Title: NCKIPSD (NCK interacting protein with SH3 domain), Macaca fascicularis

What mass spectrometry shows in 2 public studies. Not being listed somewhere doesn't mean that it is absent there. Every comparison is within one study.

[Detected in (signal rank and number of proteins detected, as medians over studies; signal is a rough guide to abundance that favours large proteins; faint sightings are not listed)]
- cerebral cortex	rank 1300 of 5300 (1 study)
- spinal cord	rank 1500 of 5200 (1 study)

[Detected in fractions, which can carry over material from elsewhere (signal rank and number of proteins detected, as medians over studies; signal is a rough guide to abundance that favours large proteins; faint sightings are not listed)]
- cerebral cortex, synaptosomes	rank 1100 of 7900 (1 study)